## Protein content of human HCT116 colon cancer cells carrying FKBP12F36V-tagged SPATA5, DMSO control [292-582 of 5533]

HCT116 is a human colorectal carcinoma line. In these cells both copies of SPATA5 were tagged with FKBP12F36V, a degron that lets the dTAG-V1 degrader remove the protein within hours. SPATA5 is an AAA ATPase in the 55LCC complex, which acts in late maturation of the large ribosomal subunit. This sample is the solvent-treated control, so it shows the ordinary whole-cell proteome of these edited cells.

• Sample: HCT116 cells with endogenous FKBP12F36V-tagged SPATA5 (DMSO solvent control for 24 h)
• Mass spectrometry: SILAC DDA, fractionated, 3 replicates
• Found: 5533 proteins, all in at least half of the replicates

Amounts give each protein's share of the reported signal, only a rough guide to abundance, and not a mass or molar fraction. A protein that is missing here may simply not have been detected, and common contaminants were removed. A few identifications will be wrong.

• Importin subunit alpha-1 (KPNA2) [P52292]; 710 ppm
• Aspartate aminotransferase, cytoplasmic (GOT1) [P17174]; 710 ppm
• Inorganic pyrophosphatase (PPA1) [Q15181]; 700 ppm
• Leukotriene A-4 hydrolase (LTA4H) [P09960]; 700 ppm
• Histone H2A.V (H2AZ2/H2AZ1) [Q71UI9]; 700 ppm
• Heterogeneous nuclear ribonucleoprotein L (HNRNPL) [P14866]; 700 ppm
• Small ribosomal subunit protein eS6 (RPS6) [P62753]; 700 ppm
• Non-selective voltage-gated ion channel VDAC1 (VDAC1) [P21796]; 690 ppm
• Acetyl-CoA acetyltransferase, mitochondrial (ACAT1) [P24752]; 690 ppm
• Small ribosomal subunit protein eS21 (RPS21) [P63220]; 690 ppm
• Cytosol aminopeptidase (LAP3) [P28838]; 690 ppm
• E3 SUMO-protein ligase RanBP2 (RANBP2) [P49792]; 690 ppm
• Small ribosomal subunit protein eS28 (RPS28) [P62857]; 680 ppm
• S-methyl-5'-thioadenosine phosphorylase (MTAP) [Q13126]; 680 ppm
• Vesicle-associated membrane protein-associated protein A (VAPA) [Q9P0L0]; 680 ppm
• Calcyclin-binding protein (CACYBP) [Q9HB71]; 680 ppm
• Protein SET (SET/SETSIP) [Q01105]; 680 ppm
• Electron transfer flavoprotein subunit alpha, mitochondrial (ETFA) [P13804]; 680 ppm
• Nuclear autoantigenic sperm protein (NASP) [P49321]; 680 ppm
• THO complex subunit 4 (ALYREF) [Q86V81]; 670 ppm
• UV excision repair protein RAD23 homolog B (RAD23B) [P54727]; 670 ppm
• Poly(U)-binding-splicing factor PUF60 (PUF60) [Q9UHX1]; 670 ppm
• ATPase family AAA domain-containing protein 3A (ATAD3A) [Q9NVI7]; 670 ppm
• Serpin H1 (SERPINH1) [P50454]; 670 ppm
• Large ribosomal subunit protein eL32 (RPL32) [P62910]; 670 ppm
• Annexin A6 (ANXA6) [P08133]; 660 ppm
• DNA replication licensing factor MCM4 (MCM4) [P33991]; 660 ppm
• Interleukin enhancer-binding factor 2 (ILF2) [Q12905]; 660 ppm
• GrpE protein homolog 1, mitochondrial (GRPEL1) [Q9HAV7]; 660 ppm
• 28S rRNA (cytosine(4447)-C(5))-methyltransferase (NOP2) [P46087]; 660 ppm
• Glucosidase 2 subunit beta (PRKCSH) [P14314]; 650 ppm
• Lon protease homolog, mitochondrial (LONP1) [P36776]; 650 ppm
• Large ribosomal subunit protein eL24 (RPL24) [P83731]; 650 ppm
• Histone H3.2 (H3C15/H3-4/H3C1) [Q71DI3]; 640 ppm
• 116 kDa U5 small nuclear ribonucleoprotein component (EFTUD2) [Q15029]; 640 ppm
• Kinesin-1 heavy chain (KIF5B) [P33176]; 640 ppm
• Aspartate--tRNA ligase, cytoplasmic (DARS1) [P14868]; 640 ppm
• Large ribosomal subunit protein eL27 (RPL27) [P61353]; 630 ppm
• Delta-1-pyrroline-5-carboxylate synthase (ALDH18A1) [P54886]; 630 ppm
• Proteasome subunit alpha type-7 (PSMA7) [O14818]; 630 ppm
• Probable ATP-dependent RNA helicase DDX46 (DDX46) [Q7L014]; 630 ppm
• 26S proteasome regulatory subunit 6B (PSMC4) [P43686]; 630 ppm
• Probable ATP-dependent RNA helicase DDX17 (DDX17) [Q92841]; 620 ppm
• Malate dehydrogenase, cytoplasmic (MDH1) [P40925]; 620 ppm
• Cytochrome b-c1 complex subunit 1, mitochondrial (UQCRC1) [P31930]; 620 ppm
• Glucose-6-phosphate 1-dehydrogenase (G6PD) [P11413]; 620 ppm
• Adenosine 5'-monophosphoramidase HINT1 (HINT1) [P49773]; 620 ppm
• Polyadenylate-binding protein 4 (PABPC4) [Q13310]; 620 ppm
• Amino acid transporter heavy chain SLC3A2 (SLC3A2) [P08195]; 620 ppm
• Phenylalanine--tRNA ligase beta subunit (FARSB) [Q9NSD9]; 610 ppm
• Flap endonuclease 1 (FEN1) [P39748]; 610 ppm
• Desmoplakin (DSP) [P15924]; 600 ppm
• Thyroid hormone receptor-associated protein 3 (THRAP3) [Q9Y2W1]; 600 ppm
• Putative heat shock protein HSP 90-beta 2 (HSP90AB2P) [Q58FF8]; 600 ppm
• Eukaryotic translation initiation factor 4B (EIF4B) [P23588]; 600 ppm
• ATP synthase peripheral stalk subunit OSCP, mitochondrial (ATP5PO) [P48047]; 600 ppm
• Bcl-2-associated transcription factor 1 (BCLAF1) [Q9NYF8]; 600 ppm
• Nuclear mitotic apparatus protein 1 (NUMA1) [Q14980]; 590 ppm
• Splicing factor 3A subunit 1 (SF3A1) [Q15459]; 590 ppm
• WD repeat-containing protein 1 (WDR1) [O75083]; 590 ppm
• Non-selective voltage-gated ion channel VDAC2 (VDAC2) [P45880]; 590 ppm
• Macrophage migration inhibitory factor (MIF) [P14174]; 590 ppm
• DNA replication licensing factor MCM6 (MCM6) [Q14566]; 580 ppm
• DNA replication licensing factor MCM5 (MCM5) [P33992]; 570 ppm
• FACT complex subunit SPT16 (SUPT16H) [Q9Y5B9]; 570 ppm
• Cullin-associated NEDD8-dissociated protein 1 (CAND1) [Q86VP6]; 570 ppm
• Ras GTPase-activating protein-binding protein 1 (G3BP1) [Q13283]; 570 ppm
• Scaffold attachment factor B1 (SAFB) [Q15424]; 570 ppm
• Chromobox protein homolog 3 (CBX3) [Q13185]; 570 ppm
• Small ribosomal subunit protein uS8 (RPS15A) [P62244]; 570 ppm
• 26S proteasome regulatory subunit 6A (PSMC3) [R4GNH3]; 560 ppm
• 26S proteasome regulatory subunit 10B (PSMC6) [P62333]; 560 ppm
• Large ribosomal subunit protein uL15 (RPL27A) [P46776]; 560 ppm
• Trifunctional enzyme subunit beta, mitochondrial (HADHB) [P55084]; 560 ppm
• Large ribosomal subunit protein eL14 (RPL14) [P50914]; 560 ppm
• Cytochrome c oxidase subunit 4 isoform 1, mitochondrial (COX4I1) [P13073]; 560 ppm
• Polypyrimidine tract-binding protein 1 (PTBP1) [P26599]; 560 ppm
• Trifunctional enzyme subunit alpha, mitochondrial (HADHA) [P40939]; 550 ppm
• ELAV-like protein 1 (ELAVL1) [Q15717]; 550 ppm
• Glutamine--tRNA ligase (QARS1) [P47897]; 550 ppm
• Eukaryotic translation initiation factor 3 subunit G (EIF3G) [O75821]; 550 ppm
• Large ribosomal subunit protein uL23 (RPL23A) [P62750]; 550 ppm
• High mobility group protein B2 (HMGB2) [P26583]; 550 ppm
• Ran GTPase-activating protein 1 (RANGAP1) [P46060]; 550 ppm
• Tumor protein D54 (TPD52L2) [O43399]; 550 ppm
• Large ribosomal subunit protein uL14 (RPL23) [P62829]; 550 ppm
• DnaJ homolog subfamily A member 1 (DNAJA1) [P31689]; 550 ppm
• Small ribosomal subunit protein RACK1 (RACK1) [P63244]; 550 ppm
• Eukaryotic initiation factor 4A-III (EIF4A3) [P38919]; 550 ppm
• DNA replication licensing factor MCM2 (MCM2) [P49736]; 540 ppm
• CD44 antigen (CD44) [P16070]; 540 ppm
• Ubiquitin-conjugating enzyme E2 N (UBE2N/UBE2NL) [P61088]; 540 ppm
• Casein kinase II subunit alpha (CSNK2A1/CSNK2A3) [P68400]; 540 ppm
• Lamina-associated polypeptide 2, isoform alpha (TMPO) [P42166]; 540 ppm
• Tryptophan--tRNA ligase, cytoplasmic (WARS1) [P23381]; 540 ppm
• Small ribosomal subunit protein uS9 (RPS16) [P62249]; 540 ppm
• Eukaryotic translation initiation factor 2 subunit 1 (EIF2S1) [P05198]; 530 ppm
• Adenine phosphoribosyltransferase (APRT) [P07741]; 530 ppm
• Peroxiredoxin-4 (PRDX4) [Q13162]; 530 ppm
• Large ribosomal subunit protein eL21 (RPL21) [P46778]; 530 ppm
• Cell cycle and apoptosis regulator protein 2 (CCAR2) [Q8N163]; 530 ppm
• High mobility group protein HMG-I/HMG-Y (HMGA1) [P17096]; 530 ppm
• Apoptotic chromatin condensation inducer 1 (ACIN1) [S4R3H4]; 530 ppm
• Protein RRP5 homolog (PDCD11) [Q14690]; 530 ppm
• Transferrin receptor protein 1 (TFRC) [P02786]; 530 ppm
• U1 small nuclear ribonucleoprotein 70 kDa (SNRNP70) [P08621]; 530 ppm
• 6-phosphogluconate dehydrogenase, decarboxylating (PGD) [P52209]; 520 ppm
• Dihydropyrimidinase-related protein 5 (DPYSL5) [Q9BPU6]; 520 ppm
• Tubulin beta-8 chain (TUBB8) [Q3ZCM7]; 520 ppm
• 14-3-3 protein gamma (YWHAG) [P61981]; 520 ppm
• Threonine--tRNA ligase 1, cytoplasmic (TARS1) [P26639]; 520 ppm
• KH domain-containing, RNA-binding, signal transduction-associated protein 1 (KHDRBS1) [Q07666]; 520 ppm
• 26S proteasome regulatory subunit 8 (PSMC5) [P62195]; 510 ppm
• Eukaryotic translation initiation factor 2 subunit 3 (EIF2S3/EIF2S3B) [P41091]; 510 ppm
• Glutathione S-transferase omega-1 (GSTO1) [P78417]; 510 ppm
• Integrin beta-4 (ITGB4) [P16144]; 510 ppm
• Serrate RNA effector molecule homolog (SRRT) [Q9BXP5]; 510 ppm
• Histidine--tRNA ligase, cytoplasmic (HARS1) [P12081]; 510 ppm
• S-adenosylmethionine synthase isoform type-2 (MAT2A) [P31153]; 510 ppm
• RNA-binding protein 14 (RBM14) [Q96PK6]; 510 ppm
• Isocitrate dehydrogenase [NADP] cytoplasmic (IDH1) [O75874]; 500 ppm
• Protein disulfide-isomerase A6 (PDIA6) [Q15084]; 500 ppm
• Isocitrate dehydrogenase [NAD] subunit alpha, mitochondrial (IDH3A) [P50213]; 500 ppm
• Fibronectin (FN1) [P02751]; 500 ppm
• Very long-chain specific acyl-CoA dehydrogenase, mitochondrial (ACADVL) [P49748]; 500 ppm
• Solute carrier family 25 member 3 (SLC25A3) [Q00325]; 500 ppm
• RNA-binding protein FUS (FUS) [P35637]; 500 ppm
• Dihydrolipoyl dehydrogenase, mitochondrial (DLD) [P09622]; 500 ppm
• Cellular retinoic acid-binding protein 2 (CRABP2) [P29373]; 500 ppm
• Ras-related protein Rab-11A (RAB11A) [P62491]; 500 ppm
• Small ribosomal subunit protein eS7 (RPS7) [P62081]; 500 ppm
• Palmitoyl-protein thioesterase ABHD10, mitochondrial (ABHD10) [Q9NUJ1]; 490 ppm
• D-dopachrome decarboxylase (DDT/DDTL) [P30046]; 490 ppm
• Beta-actin-like protein 2 (ACTBL2) [Q562R1]; 490 ppm
• Sarcoplasmic/endoplasmic reticulum calcium ATPase 2 (ATP2A2) [P16615]; 490 ppm
• Obg-like ATPase 1 (OLA1) [Q9NTK5]; 490 ppm
• Inositol-3-phosphate synthase 1 (ISYNA1) [Q9NPH2]; 490 ppm
• Eukaryotic translation initiation factor 3 subunit F (EIF3F) [O00303]; 490 ppm
• Eukaryotic translation initiation factor 3 subunit L (EIF3L) [Q9Y262]; 490 ppm
• GMP synthase [glutamine-hydrolyzing] (GMPS) [P49915]; 490 ppm
• Electron transfer flavoprotein subunit beta (ETFB) [P38117]; 490 ppm
• Small nuclear ribonucleoprotein Sm D2 (SNRPD2) [P62316]; 490 ppm
• Small ribosomal subunit protein uS12 (RPS23) [P62266]; 490 ppm
• Fructose-bisphosphate aldolase C (ALDOC) [P09972]; 480 ppm
• Annexin A11 (ANXA11) [P50995]; 480 ppm
• NADH-ubiquinone oxidoreductase 75 kDa subunit, mitochondrial (NDUFS1) [P28331]; 480 ppm
• Methionine--tRNA ligase, cytoplasmic (MARS1) [P56192]; 480 ppm
• Tripartite motif-containing protein 72 (TRIM72) [Q6ZMU5]; 480 ppm
• Basigin (BSG) [P35613]; 480 ppm
• Fumarate hydratase, mitochondrial (FH) [P07954]; 480 ppm
• Sorbitol dehydrogenase (SORD) [Q00796]; 480 ppm
• Ras-related C3 botulinum toxin substrate 1 (RAC1) [P63000]; 480 ppm
• Stomatin-like protein 2, mitochondrial (STOML2) [Q9UJZ1]; 480 ppm
• Large ribosomal subunit protein eL20 (RPL18A) [Q02543]; 480 ppm
• Asparagine--tRNA ligase, cytoplasmic (NARS1) [O43776]; 480 ppm
• Mitochondrial dicarboxylate carrier (B4DLN1); 470 ppm
• Paraspeckle component 1 (PSPC1) [Q8WXF1]; 470 ppm
• Splicing factor U2AF 65 kDa subunit (U2AF2) [P26368]; 470 ppm
• Large ribosomal subunit protein eL31 (RPL31) [P62899]; 470 ppm
• 26S proteasome non-ATPase regulatory subunit 1 (PSMD1) [Q99460]; 470 ppm
• Thioredoxin-dependent peroxide reductase, mitochondrial (PRDX3) [P30048]; 470 ppm
• Treacle protein (TCOF1) [Q13428]; 460 ppm
• Insulin-like growth factor 2 mRNA-binding protein 3 (IGF2BP3) [O00425]; 460 ppm
• Staphylococcal nuclease domain-containing protein 1 (SND1) [Q7KZF4]; 460 ppm
• Lupus La protein (SSB) [P05455]; 460 ppm
• Protein phosphatase 1G (PPM1G) [O15355]; 460 ppm
• Mitochondrial import receptor subunit TOM70 (TOMM70) [O94826]; 460 ppm
• Proteasome subunit beta type-1 (PSMB1) [P20618]; 460 ppm
• ATP-binding cassette sub-family E member 1 (ABCE1) [P61221]; 460 ppm
• Serine/arginine-rich splicing factor 7 (SRSF7) [Q16629]; 460 ppm
• Ataxin-2-like protein (ATXN2L) [Q8WWM7]; 460 ppm
• Multifunctional protein CAD (CAD) [P27708]; 460 ppm
• Nucleosome assembly protein 1-like 4 (NAP1L4) [Q99733]; 460 ppm
• Asparagine synthetase [glutamine-hydrolyzing] (ASNS) [P08243]; 460 ppm
• Ornithine aminotransferase, mitochondrial (OAT) [P04181]; 450 ppm
• Nucleolar protein 58 (NOP58) [Q9Y2X3]; 450 ppm
• Cysteine and histidine-rich domain-containing protein 1 (CHORDC1) [Q9UHD1]; 450 ppm
• Far upstream element-binding protein 1 (FUBP1) [Q96AE4]; 450 ppm
• N-alpha-acetyltransferase 15, NatA auxiliary subunit (NAA15) [Q9BXJ9]; 440 ppm
• Macrophage-capping protein (CAPG) [P40121]; 440 ppm
• Coatomer subunit alpha (COPA) [P53621]; 440 ppm
• Vigilin (HDLBP) [Q00341]; 440 ppm
• Mitochondrial proton/calcium exchanger protein (LETM1) [O95202]; 440 ppm
• Core histone macro-H2A.1 (MACROH2A1) [O75367]; 440 ppm
• Acidic leucine-rich nuclear phosphoprotein 32 family member A (ANP32A) [P39687]; 440 ppm
• Ubiquitin-conjugating enzyme E2 L3 (UBE2L3/UBE2L5) [P68036]; 440 ppm
• eIF5-mimic protein 2 (BZW1) [Q7L1Q6]; 440 ppm
• LIM and SH3 domain protein 1 (LASP1) [Q14847]; 440 ppm
• Serine-threonine kinase receptor-associated protein (STRAP) [Q9Y3F4]; 430 ppm
• Serine/threonine-protein phosphatase PP1-alpha catalytic subunit (PPP1CA) [P62136]; 430 ppm
• dCTP pyrophosphatase 1 (DCTPP1) [Q9H773]; 430 ppm
• Histone H1.0 (H1-0) [P07305]; 430 ppm
• Phosphoserine aminotransferase (PSAT1) [Q9Y617]; 430 ppm
• Src substrate cortactin (CTTN) [Q14247]; 430 ppm
• Catenin delta-1 (CTNND1) [O60716]; 430 ppm
• DNA damage-binding protein 1 (DDB1) [Q16531]; 420 ppm
• Leucine--tRNA ligase, cytoplasmic (LARS1) [Q9P2J5]; 420 ppm
• Glutamate dehydrogenase 1, mitochondrial (GLUD1) [P00367]; 420 ppm
• Leucine-rich repeat-containing protein 47 (LRRC47) [Q8N1G4]; 420 ppm
• Rootletin (CROCC) [Q5TZA2]; 420 ppm
• Glutathione reductase, mitochondrial (GSR) [P00390]; 420 ppm
• Tubulin--tyrosine ligase-like protein 12 (TTLL12) [Q14166]; 420 ppm
• 26S proteasome non-ATPase regulatory subunit 13 (PSMD13) [Q9UNM6]; 420 ppm
• DnaJ homolog subfamily B member 1 (DNAJB1) [P25685]; 420 ppm
• Thioredoxin domain-containing protein 5 (TXNDC5) [Q8NBS9]; 420 ppm
• Copine-3 (CPNE3) [O75131]; 410 ppm
• Splicing factor 3B subunit 3 (SF3B3) [Q15393]; 410 ppm
• Ras-related protein Rab-10 (RAB10) [P61026]; 410 ppm
• Cytochrome b-c1 complex subunit Rieske, mitochondrial (UQCRFS1/UQCRFS1P1) [P47985]; 410 ppm
• Microtubule-associated protein RP/EB family member 1 (MAPRE1) [Q15691]; 410 ppm
• Splicing factor 3A subunit 3 (SF3A3) [Q12874]; 410 ppm
• Signal recognition particle 14 kDa protein (SRP14) [P37108]; 410 ppm
• SAP domain-containing ribonucleoprotein (SARNP) [P82979]; 410 ppm
• Activator of 90 kDa heat shock protein ATPase homolog 1 (AHSA1) [O95433]; 410 ppm
• Na(+)/H(+) exchange regulatory cofactor NHE-RF1 (NHERF1) [O14745]; 410 ppm
• Chromodomain-helicase-DNA-binding protein 4 (CHD4) [Q14839]; 410 ppm
• Coatomer subunit beta (COPB1) [P53618]; 410 ppm
• Proteasome activator complex subunit 1 (PSME1) [Q06323]; 400 ppm
• Tubulin-specific chaperone A (TBCA) [O75347]; 400 ppm
• Ras-related protein Rab-1A (RAB1A) [P62820]; 400 ppm
• RNA-splicing ligase RtcB homolog (RTCB) [Q9Y3I0]; 400 ppm
• Cytosolic non-specific dipeptidase (CNDP2) [Q96KP4]; 400 ppm
• Acidic leucine-rich nuclear phosphoprotein 32 family member B (ANP32B) [Q92688]; 400 ppm
• Flavin reductase (NADPH) (BLVRB) [P30043]; 400 ppm
• Creatine kinase U-type, mitochondrial (CKMT1A) [P12532]; 400 ppm
• ATP-dependent RNA helicase DHX30 (DHX30) [Q7L2E3]; 400 ppm
• Adenylate kinase 2, mitochondrial (AK2) [P54819]; 400 ppm
• GLOD4 [F6TLX2]; 400 ppm
• Regulator of chromosome condensation (RCC1) [P18754]; 400 ppm
• SWI/SNF complex subunit SMARCC1 (SMARCC1) [Q92922]; 400 ppm
• Coactosin-like protein (COTL1) [Q14019]; 390 ppm
• Large ribosomal subunit protein uL6 (RPL9) [P32969]; 390 ppm
• Myb-binding protein 1A (MYBBP1A) [Q9BQG0]; 390 ppm
• Serine/threonine-protein kinase PAK 2 (PAK2) [Q13177]; 390 ppm
• Melanoma-associated antigen B2 (MAGEB2) [O15479]; 390 ppm
• Luc7-like protein (LUC7L2) [A0A0A6YYJ8]; 390 ppm
• Unconventional myosin-Ic (MYO1C) [O00159]; 390 ppm
• Cystatin-B (CSTB) [P04080]; 390 ppm
• Protein SGT1 homolog (SUGT1) [Q9Y2Z0]; 390 ppm
• 26S proteasome non-ATPase regulatory subunit 6 (PSMD6) [Q15008]; 390 ppm
• Coiled-coil domain-containing protein 124 (CCDC124) [Q96CT7]; 390 ppm
• Eukaryotic translation initiation factor 3 subunit E (EIF3E) [P60228]; 390 ppm
• Proteasome subunit alpha type-6 (PSMA6) [P60900]; 390 ppm
• Clustered mitochondria protein homolog (CLUH) [A0A494C0R8]; 390 ppm
• Eukaryotic translation initiation factor 4 gamma 2 (EIF4G2) [P78344]; 390 ppm
• Protein ITPRID2 (ITPRID2) [P28290]; 380 ppm
• Endoplasmic reticulum resident protein 29 (ERP29) [P30040]; 380 ppm
• 26S proteasome non-ATPase regulatory subunit 3 (PSMD3) [O43242]; 380 ppm
• Thymosin beta-4 (TMSB4X) [P62328]; 380 ppm
• Ubiquitin carboxyl-terminal hydrolase 5 (USP5) [P45974]; 380 ppm
• Sorting nexin-2 (SNX2) [O60749]; 380 ppm
• Rho GDP-dissociation inhibitor 1 (ARHGDIA) [P52565]; 380 ppm
• 14-3-3 protein theta (YWHAQ) [P27348]; 380 ppm
• NADPH--cytochrome P450 reductase (POR) [P16435]; 380 ppm
• Junction plakoglobin (JUP) [P14923]; 380 ppm
• Eukaryotic translation initiation factor 4H (EIF4H) [Q15056]; 380 ppm
• Ribosomal RNA processing protein 1 homolog B (RRP1B) [Q14684]; 380 ppm
• Large ribosomal subunit protein eL29 (RPL29) [P47914]; 380 ppm
• pre-rRNA 2'-O-ribose RNA methyltransferase FTSJ3 (FTSJ3) [Q8IY81]; 380 ppm
• Caprin-1 (CAPRIN1) [Q14444]; 380 ppm
• Sodium/potassium-transporting ATPase subunit beta-3 (ATP1B3) [P54709]; 380 ppm
• Emerin (EMD) [P50402]; 370 ppm
• U2 snRNP-associated SURP motif-containing protein (U2SURP) [O15042]; 370 ppm
• DnaJ homolog subfamily A member 2 (DNAJA2) [O60884]; 370 ppm
• GTP-binding protein 4 (GTPBP4) [Q9BZE4]; 370 ppm
• Aldo-keto reductase family 1 member A1 (AKR1A1) [P14550]; 370 ppm
• Phosphoglucomutase-1 (PGM1) [P36871]; 370 ppm
• Integrin beta-1 (ITGB1) [P05556]; 370 ppm
• Coatomer subunit gamma-1 (COPG1) [Q9Y678]; 370 ppm
• DNA repair nuclease/redox regulator APEX1 (APEX1) [P27695]; 370 ppm
• Dihydrolipoyllysine-residue acetyltransferase component of pyruvate dehydrogenase complex, mitochondrial (DLAT) [P10515]; 370 ppm
• Ubiquitin-associated protein 2-like (UBAP2L) [Q14157]; 370 ppm
• Splicing factor 1 (SF1) [Q15637]; 370 ppm
• NADPH:adrenodoxin oxidoreductase, mitochondrial (FDXR) [P22570]; 370 ppm
• Major vault protein (MVP) [Q14764]; 370 ppm
• Hepatoma-derived growth factor (HDGF) [P51858]; 360 ppm
• Nuclear pore complex protein Nup93 (NUP93) [Q8N1F7]; 360 ppm
• Prostaglandin E synthase 3 (PTGES3) [Q15185]; 360 ppm
• NHP2-like protein 1 (SNU13) [P55769]; 360 ppm
• Apoptosis-inducing factor 1, mitochondrial (AIFM1) [O95831]; 360 ppm
• DNA fragmentation factor subunit alpha (DFFA) [O00273]; 360 ppm
• RNA cytidine acetyltransferase (NAT10) [Q9H0A0]; 360 ppm
• Cytochrome c oxidase subunit 2 (MT-CO2) [P00403]; 360 ppm
• ATP synthase peripheral stalk subunit d, mitochondrial (ATP5PD) [O75947]; 350 ppm
• Septin-2 (SEPTIN2) [Q15019]; 350 ppm
• Transcription factor BTF3 (BTF3) [P20290]; 350 ppm
• Protein SON (SON) [P18583]; 350 ppm
• Transmembrane emp24 domain-containing protein 10 (TMED10) [P49755]; 350 ppm
• RNA cytosine C(5)-methyltransferase NSUN2 (NSUN2) [Q08J23]; 350 ppm
• Large ribosomal subunit protein eL36 (RPL36) [Q9Y3U8]; 350 ppm
• General vesicular transport factor p115 (USO1) [O60763]; 350 ppm